wecB (UDP-N-acetylglucosamine 2-epimerase), Pseudomonas putida

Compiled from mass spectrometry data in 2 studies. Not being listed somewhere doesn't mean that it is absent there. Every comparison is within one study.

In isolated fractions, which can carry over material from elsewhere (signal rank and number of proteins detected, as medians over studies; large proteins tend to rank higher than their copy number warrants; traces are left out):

- cultured cells, membranes  no. 420 of 2400 (1 study)

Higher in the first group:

- Pseudomonas putida KT2440 engineered strain 2595; 24 h vs 8 h in deepwell plates: quantified only in deepwell 24 h (n=3)
- Pseudomonas putida KT2440 engineered strain 2595; 24 h vs 8 h in tubes: quantified only in tube 24 h (n=3)
- Pseudomonas putida KT2440 engineered strain 2595; 48 h vs 8 h in tubes: quantified only in tube 48 h (n=3)